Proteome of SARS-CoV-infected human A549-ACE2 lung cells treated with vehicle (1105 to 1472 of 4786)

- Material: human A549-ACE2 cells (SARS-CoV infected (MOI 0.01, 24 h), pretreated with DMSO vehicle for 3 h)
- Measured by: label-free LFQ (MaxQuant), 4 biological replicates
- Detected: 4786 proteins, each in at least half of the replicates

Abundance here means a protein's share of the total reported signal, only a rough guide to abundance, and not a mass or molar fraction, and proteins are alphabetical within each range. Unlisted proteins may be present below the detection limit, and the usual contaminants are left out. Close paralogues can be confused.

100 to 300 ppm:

| gene | protein |
| --- | --- |
| ADAM9 | Disintegrin and metalloproteinase domain-containing protein 9 |
| ADSL | Adenylosuccinate lyase |
| AK1 | Adenylate kinase isoenzyme 1 |
| AK3 | GTP:AMP phosphotransferase AK3, mitochondrial |
| ALDH3B1 | Aldehyde dehydrogenase family 3 member B1 |
| AP3B1 | AP-3 complex subunit beta-1 |
| ARF4 | ADP-ribosylation factor 4 |
| ARHGAP18 | Rho GTPase-activating protein 18 |
| ARL3 | ADP-ribosylation factor-like protein 3 |
| ATP1B1 | Sodium/potassium-transporting ATPase subunit beta-1 |
| ATP5MK | ATP synthase F(0) complex subunit k, mitochondrial |
| ATXN10 | Ataxin-10 |
| BAG6 | Large proline-rich protein BAG6 |
| BCCIP | BRCA2 and CDKN1A-interacting protein |
| BSG | Basigin |
| CA12 | Carbonic anhydrase 12 |
| CAT | Catalase |
| CBR3 | Carbonyl reductase [NADPH] 3 |
| CEACAM6 | Cell adhesion molecule CEACAM6 |
| CHD2 | Chromodomain-helicase-DNA-binding protein 2 |
| CLPX | ATP-dependent clpX-like chaperone, mitochondrial |
| CMPK1 | UMP-CMP kinase |
| CPSF6 | Cleavage and polyadenylation specificity factor subunit 6 |
| CPT1A | Carnitine O-palmitoyltransferase 1, liver isoform |
| CSTF2 | Cleavage stimulation factor subunit 2 |
| CTBP2 | C-terminal-binding protein 2 |
| DAP3 | Small ribosomal subunit protein mS29 |
| DBI | Acyl-CoA-binding protein |
| DBN1 | Drebrin |
| DDX19A | ATP-dependent RNA helicase DDX19A |
| DDX24 | ATP-dependent RNA helicase DDX24 |
| DDX27 | Probable ATP-dependent RNA helicase DDX27 |
| DENR | Density-regulated protein |
| DIAPH1 | Protein diaphanous homolog 1 |
| EIF3K | Eukaryotic translation initiation factor 3 subunit K |
| ENAH | Protein enabled homolog |
| EPB41L2 | Band 4.1-like protein 2 |
| EPHA2 | Ephrin type-A receptor 2 |
| ERP44 | Endoplasmic reticulum resident protein 44 |
| EXOSC10 | Exosome complex component 10 |
| FADS2 | Acyl-CoA 6-desaturase |
| FBL | rRNA 2'-O-methyltransferase fibrillarin |
| FDXR | NADPH:adrenodoxin oxidoreductase, mitochondrial |
| FLOT2 | Flotillin-2 |
| GALE | UDP-glucose 4-epimerase |
| GALNT2 | Polypeptide N-acetylgalactosaminyltransferase 2 |
| GATD3 | Glutamine amidotransferase-like class 1 domain-containing protein 3, mitochondrial |
| GEMIN5 | Gem-associated protein 5 |
| GPD2 | Glycerol-3-phosphate dehydrogenase, mitochondrial |
| GTPBP4 | GTP-binding protein 4 |
| HADH | Hydroxyacyl-coenzyme A dehydrogenase, mitochondrial |
| HKDC1 | Hexokinase HKDC1 |
| HLA-A | HLA class I histocompatibility antigen, A alpha chain |
| HSD17B12 | Very-long-chain 3-oxoacyl-CoA reductase |
| HTATSF1 | 17S U2 SnRNP complex component HTATSF1 |
| IL18 | Interleukin-18 |
| KIF23 | Kinesin-like protein KIF23 |
| LBR | Delta(14)-sterol reductase LBR |
| LGALS3BP | Galectin-3-binding protein |
| MANF | Mesencephalic astrocyte-derived neurotrophic factor |
| MID1 | E3 ubiquitin-protein ligase Midline-1 |
| MRPL46 | Large ribosomal subunit protein mL46 |
| MTREX | Exosome RNA helicase MTR4 |
| MYO1E | Unconventional myosin-Ie |
| NAT10 | RNA cytidine acetyltransferase |
| NAXE | NAD(P)H-hydrate epimerase |
| NCAPD2 | Condensin complex subunit 1 |
| NCEH1 | Neutral cholesterol ester hydrolase 1 |
| NDUFS2 | NADH dehydrogenase [ubiquinone] iron-sulfur protein 2, mitochondrial |
| NDUFV1 | NADH dehydrogenase [ubiquinone] flavoprotein 1, mitochondrial |
| NUCKS1 | Nuclear ubiquitous casein and cyclin-dependent kinase substrate 1 |
| NUP133 | Nuclear pore complex protein Nup133 |
| OXSR1 | Serine/threonine-protein kinase OSR1 |
| PCM1 | Pericentriolar material 1 protein |
| PES1 | Pescadillo homolog |
| PFDN5 | Prefoldin subunit 5 |
| PGAM5 | Serine/threonine-protein phosphatase PGAM5, mitochondrial |
| PGP | Glycerol-3-phosphate phosphatase |
| PICALM | Phosphatidylinositol-binding clathrin assembly protein |
| PRMT1 | Protein arginine N-methyltransferase 1 |
| PRPF3 | U4/U6 small nuclear ribonucleoprotein Prp3 |
| PTGES2 | Prostaglandin E synthase 2 |
| RBM25 | RNA-binding protein 25 |
| RBM8A | RNA-binding protein 8A |
| RCN2 | Reticulocalbin-2 |
| RECQL | ATP-dependent DNA helicase Q1 |
| REEP5 | Receptor expression-enhancing protein 5 |
| RHOG | Rho-related GTP-binding protein RhoG |
| RPL37A | Large ribosomal subunit protein eL43 |
| RTRAF | RNA transcription, translation and transport factor protein |
| S100A13 | Protein S100-A13 |
| SART3 | Spliceosome associated factor 3, U4/U6 recycling protein |
| SCAMP3 | Secretory carrier-associated membrane protein 3 |
| SCRIB | Protein scribble homolog |
| SDHB | Succinate dehydrogenase [ubiquinone] iron-sulfur subunit, mitochondrial |
| SEC23IP | SEC23-interacting protein |
| SEC24C | Protein transport protein Sec24C |
| SH3BGRL3 | SH3 domain-binding glutamic acid-rich-like protein 3 |
| SMARCC2 | SWI/SNF complex subunit SMARCC2 |
| SNRPD3 | Small nuclear ribonucleoprotein Sm D3 |
| SNX1 | Sorting nexin-1 |
| SNX2 | Sorting nexin-2 |
| SON | Protein SON |
| SRP9 | Signal recognition particle 9 kDa protein |
| SSR1 | Translocon-associated protein subunit alpha |
| STX17 | Syntaxin-17 |
| SYAP1 | Synapse-associated protein 1 |
| TIPRL | TIP41-like protein |
| TMX2 | Thioredoxin-related transmembrane protein 2 |
| TRIM16 | Tripartite motif-containing protein 16 |
| TRMT10C | tRNA methyltransferase 10 homolog C |
| TSN | Translin |
| TTN | Titin |
| UBXN1 | UBX domain-containing protein 1 |
| UQCRH/UQCRHL | Cytochrome b-c1 complex subunit 6, mitochondrial |
| YTHDF3 | YTH domain-containing family protein 3 |

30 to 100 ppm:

| gene | description | matched species |
| --- | --- | --- |
| 3a | ORF3a protein | Severe acute respiratory syndrome coronavirus |
| ABHD14B | Putative protein-lysine deacylase ABHD14B | Homo sapiens |
| ACAA1 | 3-ketoacyl-CoA thiolase, peroxisomal | Homo sapiens |
| ACADM | Medium-chain specific acyl-CoA dehydrogenase, mitochondrial | Homo sapiens |
| ACBD3 | Golgi resident protein GCP60 | Homo sapiens |
| ACOT13 | Acyl-coenzyme A thioesterase 13 | Homo sapiens |
| ACOT7 | Cytosolic acyl coenzyme A thioester hydrolase | Homo sapiens |
| ACOT9 | Acyl-coenzyme A thioesterase 9, mitochondrial | Homo sapiens |
| ADAM10 | Disintegrin and metalloproteinase domain-containing protein 10 | Homo sapiens |
| ADNP | Activity-dependent neuroprotector homeobox protein | Homo sapiens |
| AFAP1 | Actin filament-associated protein 1 | Homo sapiens |
| AGRN | Agrin | Homo sapiens |
| ANKHD1 | Ankyrin repeat and KH domain-containing protein 1 | Homo sapiens |
| ANP32E | Acidic leucine-rich nuclear phosphoprotein 32 family member E | Homo sapiens |
| ANXA6 | Annexin A6 | Homo sapiens |
| AP1B1 | AP-1 complex subunit beta-1 | Homo sapiens |
| AP1M1 | AP-1 complex subunit mu-1 | Homo sapiens |
| AP2A1 | AP-2 complex subunit alpha-1 | Homo sapiens |
| APEH | Acylamino-acid-releasing enzyme | Homo sapiens |
| ARHGAP29 | Rho GTPase-activating protein 29 | Homo sapiens |
| ATAD3A/ATAD3B | ATPase family AAA domain-containing protein 3A | Homo sapiens |
| ATOX1 | Copper transport protein ATOX1 | Homo sapiens |
| ATP5PF | ATP synthase peripheral stalk subunit F6, mitochondrial | Homo sapiens |
| ATP6V1E1 | V-type proton ATPase subunit E 1 | Homo sapiens |
| BAIAP2L1 | BAR/IMD domain-containing adapter protein 2-like 1 | Homo sapiens |
| BTF3L4 | Transcription factor BTF3 homolog 4 | Homo sapiens |
| CCDC124 | Coiled-coil domain-containing protein 124 | Homo sapiens |
| CCDC47 | PAT complex subunit CCDC47 | Homo sapiens |
| CCDC6 | Coiled-coil domain-containing protein 6 | Homo sapiens |
| CD109 | CD109 antigen | Homo sapiens |
| CD151 | CD151 antigen | Homo sapiens |
| CD2AP | CD2-associated protein | Homo sapiens |
| CD2BP2 | CD2 antigen cytoplasmic tail-binding protein 2 | Homo sapiens |
| CDC5L | Cell division cycle 5-like protein | Homo sapiens |
| CDH1 | Cadherin-1 | Homo sapiens |
| CEP350 | Centrosome-associated protein 350 | Homo sapiens |
| CHMP2B | Charged multivesicular body protein 2b | Homo sapiens |
| CHP1 | Calcineurin B homologous protein 1 | Homo sapiens |
| CNBP | CCHC-type zinc finger nucleic acid binding protein | Homo sapiens |
| CNN3 | Calponin-3 | Homo sapiens |
| CNOT1 | CCR4-NOT transcription complex subunit 1 | Homo sapiens |
| CNP | 2',3'-cyclic-nucleotide 3'-phosphodiesterase | Homo sapiens |
| CNPY2 | Protein canopy homolog 2 | Homo sapiens |
| COLGALT1 | Procollagen galactosyltransferase 1 | Homo sapiens |
| COPS2 | COP9 signalosome complex subunit 2 | Homo sapiens |
| COPS3 | COP9 signalosome complex subunit 3 | Homo sapiens |
| COPS4 | COP9 signalosome complex subunit 4 | Homo sapiens |
| COPS5 | COP9 signalosome complex subunit 5 | Homo sapiens |
| COPS7B | COP9 signalosome complex subunit 7b | Homo sapiens |
| CSNK2A1/CSNK2A3 | Casein kinase II subunit alpha | Homo sapiens |
| CSNK2B | Casein kinase II subunit beta | Homo sapiens |
| CTSL | Procathepsin L | Homo sapiens |
| CYB5A | Cytochrome b5 | Homo sapiens |
| CYB5R3 | NADH-cytochrome b5 reductase 3 | Homo sapiens |
| CYC1 | Cytochrome c1, heme protein, mitochondrial | Homo sapiens |
| CYFIP1 | Cytoplasmic FMR1-interacting protein 1 | Homo sapiens |
| DDX18 | ATP-dependent RNA helicase DDX18 | Homo sapiens |
| DDX23 | Probable ATP-dependent RNA helicase DDX23 | Homo sapiens |
| DHX30 | ATP-dependent RNA helicase DHX30 | Homo sapiens |
| DIDO1 | Death-inducer obliterator 1 | Homo sapiens |
| DNAAF10 | Dynein axonemal assembly factor 10 | Homo sapiens |
| DNAAF5 | Dynein axonemal assembly factor 5 | Homo sapiens |
| DNAJA3 | DnaJ homolog subfamily A member 3, mitochondrial | Homo sapiens |
| DNAJB11 | DnaJ homolog subfamily B member 11 | Homo sapiens |
| DNAJC8 | DnaJ homolog subfamily C member 8 | Homo sapiens |
| DNAJC9 | DnaJ homolog subfamily C member 9 | Homo sapiens |
| DRG1 | Developmentally-regulated GTP-binding protein 1 | Homo sapiens |
| DYNC1LI2 | Cytoplasmic dynein 1 light intermediate chain 2 | Homo sapiens |
| EBNA1BP2 | Probable rRNA-processing protein EBP2 | Homo sapiens |
| ELAC2 | Zinc phosphodiesterase ELAC protein 2 | Homo sapiens |
| ENSA | Alpha-endosulfine | Homo sapiens |
| ERBIN | Erbin | Homo sapiens |
| EWSR1 | RNA-binding protein EWS | Homo sapiens |
| FAF2 | FAS-associated factor 2 | Homo sapiens |
| FAM3C | Protein FAM3C | Homo sapiens |
| FKBP10 | Peptidyl-prolyl cis-trans isomerase FKBP10 | Homo sapiens |
| FKBP9 | Peptidyl-prolyl cis-trans isomerase FKBP9 | Homo sapiens |
| FXR2 | RNA-binding protein FXR2 | Homo sapiens |
| GBA1 | Lysosomal acid glucosylceramidase | Homo sapiens |
| GBE1 | 1,4-alpha-glucan-branching enzyme | Homo sapiens |
| GBF1 | Golgi-specific brefeldin A-resistance guanine nucleotide exchange factor 1 | Homo sapiens |
| GDI1 | Rab GDP dissociation inhibitor alpha | Homo sapiens |
| GGCT | Gamma-glutamylcyclotransferase | Homo sapiens |
| GIGYF2 | GRB10-interacting GYF protein 2 | Homo sapiens |
| GLRX | Glutaredoxin-1 | Homo sapiens |
| GNAS | Guanine nucleotide-binding protein G(s) subunit alpha isoforms XLas | Homo sapiens |
| GPS1 | COP9 signalosome complex subunit 1 | Homo sapiens |
| GRPEL1 | GrpE protein homolog 1, mitochondrial | Homo sapiens |
| GRSF1 | G-rich sequence factor 1 | Homo sapiens |
| GSTK1 | Glutathione S-transferase kappa 1 | Homo sapiens |
| HECTD1 | E3 ubiquitin-protein ligase HECTD1 | Homo sapiens |
| HEXA | Beta-hexosaminidase subunit alpha | Homo sapiens |
| HGS | Hepatocyte growth factor-regulated tyrosine kinase substrate | Homo sapiens |
| HK1 | Hexokinase-1 | Homo sapiens |
| HMGB2 | High mobility group protein B2 | Homo sapiens |
| HMOX2 | Heme oxygenase 2 | Homo sapiens |
| HNRNPH2 | Heterogeneous nuclear ribonucleoprotein H2 | Homo sapiens |
| HS1BP3 | HCLS1-binding protein 3 | Homo sapiens |
| HSPA4L | Heat shock 70 kDa protein 4L | Homo sapiens |
| HSPBP1 | Hsp70-binding protein 1 | Homo sapiens |
| IDH2 | Isocitrate dehydrogenase [NADP], mitochondrial | Homo sapiens |
| IGF2BP3 | Insulin-like growth factor 2 mRNA-binding protein 3 | Homo sapiens |
| IKBIP | Inhibitor of nuclear factor kappa-B kinase-interacting protein | Homo sapiens |
| IPO9 | Importin-9 | Homo sapiens |
| IST1 | IST1 homolog | Homo sapiens |
| ITGB5 | Integrin beta-5 | Homo sapiens |
| KPNA6 | Importin subunit alpha-7 | Homo sapiens |
| LARP4 | La-related protein 4 | Homo sapiens |
| LMAN1 | Protein ERGIC-53 | Homo sapiens |
| LPP | Lipoma-preferred partner | Homo sapiens |
| LRRC47 | Leucine-rich repeat-containing protein 47 | Homo sapiens |
| LUC7L3 | Luc7-like protein 3 | Homo sapiens |
| LUZP1 | Leucine zipper protein 1 | Homo sapiens |
| M6PR | Cation-dependent mannose-6-phosphate receptor | Homo sapiens |
| MAP7 | Ensconsin | Homo sapiens |
| MAT2B | Methionine adenosyltransferase 2 subunit beta | Homo sapiens |
| MCCC2 | Methylcrotonoyl-CoA carboxylase beta chain, mitochondrial | Homo sapiens |
| MCTS1 | Malignant T-cell-amplified sequence 1 | Homo sapiens |
| ME2 | NAD-dependent malic enzyme, mitochondrial | Homo sapiens |
| MIPEP | Mitochondrial intermediate peptidase | Homo sapiens |
| MPST | 3-mercaptopyruvate sulfurtransferase | Homo sapiens |
| MRE11 | Double-strand break repair protein MRE11 | Homo sapiens |
| MRPS27 | Small ribosomal subunit protein mS27 | Homo sapiens |
| MRTO4 | mRNA turnover protein 4 homolog | Homo sapiens |
| MTA2 | Metastasis-associated protein MTA2 | Homo sapiens |
| MTCH2 | Mitochondrial carrier homolog 2 | Homo sapiens |
| MTHFD2 | Bifunctional methylenetetrahydrofolate dehydrogenase/cyclohydrolase, mitochondrial | Homo sapiens |
| MYH10 | Myosin-10 | Homo sapiens |
| NAA10 | N-alpha-acetyltransferase 10 | Homo sapiens |
| NAGK | N-acetyl-D-glucosamine kinase | Homo sapiens |
| NCBP1 | Nuclear cap-binding protein subunit 1 | Homo sapiens |
| NCSTN | Nicastrin | Homo sapiens |
| NDUFA10 | NADH dehydrogenase [ubiquinone] 1 alpha subcomplex subunit 10, mitochondrial | Homo sapiens |
| NDUFB10 | NADH dehydrogenase [ubiquinone] 1 beta subcomplex subunit 10 | Homo sapiens |
| NDUFV2 | NADH dehydrogenase [ubiquinone] flavoprotein 2, mitochondrial | Homo sapiens |
| NHERF2 | Na(+)/H(+) exchange regulatory cofactor NHE-RF2 | Homo sapiens |
| NIFK | MKI67 FHA domain-interacting nucleolar phosphoprotein | Homo sapiens |
| NIPSNAP1 | Protein NipSnap homolog 1 | Homo sapiens |
| NPC1 | NPC intracellular cholesterol transporter 1 | Homo sapiens |
| NPC2 | NPC intracellular cholesterol transporter 2 | Homo sapiens |
| NPLOC4 | Nuclear protein localization protein 4 homolog | Homo sapiens |
| NPM3 | Nucleoplasmin-3 | Homo sapiens |
| NRDC | Nardilysin | Homo sapiens |
| NUBP2 | Cytosolic Fe-S cluster assembly factor NUBP2 | Homo sapiens |
| NUDCD2 | NudC domain-containing protein 2 | Homo sapiens |
| NUFIP2 | FMR1-interacting protein NUFIP2 | Homo sapiens |
| NUP153 | Nuclear pore complex protein Nup153 | Homo sapiens |
| NUP155 | Nuclear pore complex protein Nup155 | Homo sapiens |
| NUP50 | Nuclear pore complex protein Nup50 | Homo sapiens |
| NUP88 | Nuclear pore complex protein Nup88 | Homo sapiens |
| OPA1 | Dynamin-like GTPase OPA1, mitochondrial | Homo sapiens |
| OSBP | Oxysterol-binding protein 1 | Homo sapiens |
| PAIP1 | Polyadenylate-binding protein-interacting protein 1 | Homo sapiens |
| PDCD10 | Programmed cell death protein 10 | Homo sapiens |
| PDS5A | Sister chromatid cohesion protein PDS5 homolog A | Homo sapiens |
| PHF5A | PHD finger-like domain-containing protein 5A | Homo sapiens |
| PHPT1 | 14 kDa phosphohistidine phosphatase | Homo sapiens |
| PKP3 | Plakophilin-3 | Homo sapiens |
| PMPCB | Mitochondrial-processing peptidase subunit beta | Homo sapiens |
| PMVK | Phosphomevalonate kinase | Homo sapiens |
| POLR2B | DNA-directed RNA polymerase II subunit RPB2 | Homo sapiens |
| PPP1R12A | Protein phosphatase 1 regulatory subunit 12A | Homo sapiens |
| PPP5C | Serine/threonine-protein phosphatase 5 | Homo sapiens |
| PPP6R3 | Serine/threonine-protein phosphatase 6 regulatory subunit 3 | Homo sapiens |
| PRKAR2A | cAMP-dependent protein kinase type II-alpha regulatory subunit | Homo sapiens |
| PRMT5 | Protein arginine N-methyltransferase 5 | Homo sapiens |
| PRPF31 | U4/U6 small nuclear ribonucleoprotein Prp31 | Homo sapiens |
| PRPF40A | Pre-mRNA-processing factor 40 homolog A | Homo sapiens |
| PSMD5 | 26S proteasome non-ATPase regulatory subunit 5 | Homo sapiens |
| PSMD9 | 26S proteasome non-ATPase regulatory subunit 9 | Homo sapiens |
| PSPC1 | Paraspeckle component 1 | Homo sapiens |
| PTGES | Prostaglandin E synthase | Homo sapiens |
| PTPN11 | Tyrosine-protein phosphatase non-receptor type 11 | Homo sapiens |
| PWP1 | Periodic tryptophan protein 1 homolog | Homo sapiens |
| PXN | Paxillin | Homo sapiens |
| RAB18 | Ras-related protein Rab-18 | Homo sapiens |
| RAB27B | Ras-related protein Rab-27B | Homo sapiens |
| RBM28 | RNA-binding protein 28 | Homo sapiens |
| RDH11 | Retinol dehydrogenase 11 | Homo sapiens |
| RETSAT | All-trans-retinol 13,14-reductase | Homo sapiens |
| RPA1 | Replication protein A 70 kDa DNA-binding subunit | Homo sapiens |
| RRAS | Ras-related protein R-Ras | Homo sapiens |
| RRP1 | Ribosomal RNA processing protein 1 homolog A | Homo sapiens |
| RRP1B | Ribosomal RNA processing protein 1 homolog B | Homo sapiens |
| RRS1 | Ribosome biogenesis regulatory protein homolog | Homo sapiens |
| RTN3 | Reticulon-3 | Homo sapiens |
| SAP18 | Histone deacetylase complex subunit SAP18 | Homo sapiens |
| SART1 | U4/U6.U5 tri-snRNP-associated protein 1 | Homo sapiens |
| SBDS | Ribosome maturation protein SBDS | Homo sapiens |
| SCFD1 | Sec1 family domain-containing protein 1 | Homo sapiens |
| SEC22B | Vesicle-trafficking protein SEC22b | Homo sapiens |
| SEC23A | Protein transport protein Sec23A | Homo sapiens |
| SF1 | Splicing factor 1 | Homo sapiens |
| SF3A2 | Splicing factor 3A subunit 2 | Homo sapiens |
| SF3B6 | Splicing factor 3B subunit 6 | Homo sapiens |
| SGTA | Small glutamine-rich tetratricopeptide repeat-containing protein alpha | Homo sapiens |
| SH3BGRL | Adapter SH3BGRL | Homo sapiens |
| SH3KBP1 | SH3 domain-containing kinase-binding protein 1 | Homo sapiens |
| SLC25A11 | Mitochondrial 2-oxoglutarate/malate carrier protein | Homo sapiens |
| SLC38A2 | Sodium-coupled neutral amino acid symporter 2 | Homo sapiens |
| SLTM | SAFB-like transcription modulator | Homo sapiens |
| SNRPF | Small nuclear ribonucleoprotein F | Homo sapiens |
| SNW1 | SNW domain-containing protein 1 | Homo sapiens |
| SNX12 | Sorting nexin-12 | Homo sapiens |
| SNX5 | Sorting nexin-5 | Homo sapiens |
| SNX6 | Sorting nexin-6 | Homo sapiens |
| SOD2 | Superoxide dismutase [Mn], mitochondrial | Homo sapiens |
| SORD | Sorbitol dehydrogenase | Homo sapiens |
| SRM | Spermidine synthase | Homo sapiens |
| SRSF9 | Serine/arginine-rich splicing factor 9 | Homo sapiens |
| STK24 | Serine/threonine-protein kinase 24 | Homo sapiens |
| STT3A | Dolichyl-diphosphooligosaccharide--protein glycosyltransferase subunit STT3A | Homo sapiens |
| STT3B | Dolichyl-diphosphooligosaccharide--protein glycosyltransferase subunit STT3B | Homo sapiens |
| SURF4 | Surfeit locus protein 4 | Homo sapiens |
| SYNGR2 | Synaptogyrin-2 | Homo sapiens |
| SYNM | Synemin | Homo sapiens |
| TACC2 | Transforming acidic coiled-coil-containing protein 2 | Homo sapiens |
| TBCE | Tubulin-specific chaperone E | Homo sapiens |
| TCERG1 | Transcription elongation regulator 1 | Homo sapiens |
| THOP1 | Thimet oligopeptidase | Homo sapiens |
| TIMM44 | Mitochondrial import inner membrane translocase subunit TIM44 | Homo sapiens |
| TM9SF3 | Transmembrane 9 superfamily member 3 | Homo sapiens |
| TMED2 | Transmembrane emp24 domain-containing protein 2 | Homo sapiens |
| TMED9 | Transmembrane emp24 domain-containing protein 9 | Homo sapiens |
| TOMM22 | Mitochondrial import receptor subunit TOM22 homolog | Homo sapiens |
| TOMM34 | Mitochondrial import receptor subunit TOM34 | Homo sapiens |
| TOMM40 | Mitochondrial import receptor subunit TOM40 homolog | Homo sapiens |
| TOR1AIP2 | Torsin-1A-interacting protein 2 | Homo sapiens |
| TP53BP1 | TP53-binding protein 1 | Homo sapiens |
| TPP2 | Tripeptidyl-peptidase 2 | Homo sapiens |
| TSFM | Elongation factor Ts, mitochondrial | Homo sapiens |
| TUBA1A/TUBA3D/TUBA3C/… | Tubulin alpha-1A chain | Homo sapiens |
| TUBA1C | Tubulin alpha-1C chain | Homo sapiens |
| TUBB6 | Tubulin beta-6 chain | Homo sapiens |
| TWF2 | Twinfilin-2 | Homo sapiens |
| TXLNA | Alpha-taxilin | Homo sapiens |
| U2AF1 | Splicing factor U2AF 35 kDa subunit | Homo sapiens |
| UBAP2 | Ubiquitin-associated protein 2 | Homo sapiens |
| UBE2I | SUMO-conjugating enzyme UBC9 | Homo sapiens |
| UBE2K | Ubiquitin-conjugating enzyme E2 K | Homo sapiens |
| UBTF | Nucleolar transcription factor 1 | Homo sapiens |
| UFL1 | E3 UFM1-protein ligase 1 | Homo sapiens |
| UMPS | Uridine 5'-monophosphate synthase | Homo sapiens |
| USP10 | Ubiquitin carboxyl-terminal hydrolase 10 | Homo sapiens |
| USP15 | Ubiquitin carboxyl-terminal hydrolase 15 | Homo sapiens |
| VAMP3 | Vesicle-associated membrane protein 3 | Homo sapiens |
| VPS26A | Vacuolar protein sorting-associated protein 26A | Homo sapiens |
| VPS29 | Vacuolar protein sorting-associated protein 29 | Homo sapiens |
| WBP11 | WW domain-binding protein 11 | Homo sapiens |
| WDR12 | Ribosome biogenesis protein WDR12 | Homo sapiens |
| YLPM1 | YLP motif-containing protein 1 | Homo sapiens |
| ZNF326 | DBIRD complex subunit ZNF326 | Homo sapiens |